**PF3D7_1002100 (EMP1-trafficking protein) in Plasmodium falciparum [Q8IK15]**

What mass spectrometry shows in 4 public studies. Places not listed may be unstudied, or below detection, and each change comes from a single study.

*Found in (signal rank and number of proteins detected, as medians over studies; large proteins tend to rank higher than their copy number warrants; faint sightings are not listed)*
- cultured cells | no. 620 of 3800 (2 studies, 390 to 860)
- gametocytes | no. 700 of 4300 (1 study)
- asexual blood stage (Plasmodium falciparum with Homo sapiens) | no. 1200 of 5900 (1 study)
- cultured cells (Plasmodium falciparum with Homo sapiens) | no. 900 of 2500 (1 study)